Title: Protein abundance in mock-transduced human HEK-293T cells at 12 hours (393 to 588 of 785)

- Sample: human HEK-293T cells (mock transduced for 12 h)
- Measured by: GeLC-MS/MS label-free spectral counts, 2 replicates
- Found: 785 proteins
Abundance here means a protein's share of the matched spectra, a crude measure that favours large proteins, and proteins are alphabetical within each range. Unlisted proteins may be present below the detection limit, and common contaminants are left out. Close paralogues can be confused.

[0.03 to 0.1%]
- ACP1
- ADD1
- ADSS2
- AFDN
- AIMP1
- ANP32B
- ANXA2
- APEH
- API5
- ATP5PO
- ATP6V1E1
- ATP6V1G1
- BCAS2
- BRIX1
- BYSL
- CAND1
- CANX
- CBR1
- CCAR1
- CCDC86
- CHTOP
- CNPY2
- CORO1B
- COX5A
- CPNE1
- CS
- CTNNB1
- CTTN
- DAZAP1
- DCTPP1
- DDX39B
- DHX15
- DNAJA1
- DNAJC7
- DSG2
- DSTN
- DYNC1LI1
- EBNA1BP2
- EEF1E1
- EIF3B
- EIF3I
- EIF4H
- EIF5B
- ELAC2
- ETFB
- FABP5
- FARSA
- FH
- GARS1
- GART
- GDI2
- GNB1
- GNL3
- GOT1
- GPI
- GRPEL1
- GTPBP4
- H2BC18
- HAX1
- HINT1
- HNRNPF
- HNRNPUL1
- HNRNPUL2
- HSD17B10
- HSPB1
- HSPH1
- HUWE1
- IDH3A
- IK
- IMMT
- KRI1
- KTN1
- LETM1
- LMNA
- LRRC47
- MACROH2A1
- MAP4
- MAT2A
- MAT2B
- MCM4
- MCMBP
- MRPL45
- MYBBP1A
- MYH10
- NACA
- NAP1L1
- NAP1L4
- NCAPD2
- NCAPH
- NIFK
- NPEPPS
- NSFL1C
- NUDT21
- NUP214
- NUP35
- OTUD6B
- PCMT1
- PDE12
- PDHA1
- PDIA6
- PHB2
- PIN1
- PNN
- PNPT1
- POLDIP3
- POLR1A
- PPA1
- PPP2R1A
- PRDX5
- PRMT5
- PRPF3
- PRPF6
- PSMA2
- PSMC2
- PSMD1
- PSMD2
- PSMD4
- RAD50
- RBM3
- RBM39
- RNF40
- RNH1
- RPL13A
- RPL23A
- RPL30
- RPL34
- RPL35A
- RPL36A
- RPLP0
- RPN1
- RPRD1B
- RPS15A
- RPS23
- RPS26
- RRP9
- RTCB
- SARS1
- SART1
- SEC31A
- SEPTIN11
- SEPTIN2
- SEPTIN9
- SET
- SGTA
- SMC2
- SNRNP200
- SRM
- SRRT
- SRSF7
- SSRP1
- SUB1
- TBCB
- TCOF1
- TOP1
- TPM3
- TRAP1
- TRIP6
- TTC1
- TTN
- U2SURP
- UCHL1
- UQCRC1
- USP5
- UTP18
- VAPB
- VAT1
- VDAC2
- WDR77
- XRN2
- YARS1
- YLPM1
- YWHAG
- ZNF207
- ZNF326
- ZNRD2

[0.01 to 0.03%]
- AARS1
- ADAR
- ANKHD1
- ARHGDIA
- CENPV
- CPSF7
- FOXK1
- GATAD2A
- HGS
- PSMB6
- PSPC1
- PYCR2
- RPL22
- RPRD1A
- SEC13
- SLC7A5
- SPTBN1
- SRPRB
- SYNCRIP
- TXLNA
- ZFR